# Danio rerio Heterogeneous nuclear ribonucleoprotein A/B (hnrnpabb)

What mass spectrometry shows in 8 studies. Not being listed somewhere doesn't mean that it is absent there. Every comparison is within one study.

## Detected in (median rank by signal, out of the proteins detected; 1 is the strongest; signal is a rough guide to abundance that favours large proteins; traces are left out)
* PAC2 cells  rank 50 of 6400 (1 study)
* larval trunk  rank 190 of 5700 (1 study)
* endothelial cells  rank 180 of 2000 (1 study)
* liver  rank 430 of 5200 (1 study)
* testis  rank 270 of 1100 (1 study)
* eye  rank 490 of 2700 (1 study)
* telencephalon  rank 460 of 700 (1 study)
* sperm  rank 3100 of 4700 (1 study)